# Calcium release activated channel regulator 2A (CRACR2A), Sus scrofa

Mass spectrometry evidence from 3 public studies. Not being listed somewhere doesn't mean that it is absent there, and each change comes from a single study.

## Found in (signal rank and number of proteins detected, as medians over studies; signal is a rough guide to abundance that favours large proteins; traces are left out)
- cecum: rank 2000 of 3500 (1 study)
- ileum: rank 2200 of 3300 (1 study)
- pancreas: rank 3900 of 6500 (2 studies, 3500 to 4200)